WFS1 Uncharacterized protein, Gallus gallus [F1NQG0]

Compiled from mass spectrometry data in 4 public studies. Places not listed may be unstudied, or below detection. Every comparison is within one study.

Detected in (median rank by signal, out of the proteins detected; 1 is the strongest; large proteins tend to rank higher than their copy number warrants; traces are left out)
  liver  no. 2800 of 5300 (1 study)
  chondrogenic micromass culture  no. 3700 of 5900 (1 study)
  midbrain  no. 3800 of 5800 (1 study)

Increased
  day 15 vs day 1 of chondrogenic culture, in chondrogenic micromass cultures from chicken embryonic limb bud chondroprogenitor cells: 3.3x (n=3)
  day 6 vs day 1 of chondrogenic culture, in chondrogenic micromass cultures from chicken embryonic limb bud chondroprogenitor cells: 2.5x (n=3)

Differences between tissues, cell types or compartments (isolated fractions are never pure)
  migrasomes (collagen) vs cell body, in Gallus gallus embryo cells: 3.2x higher (n=3)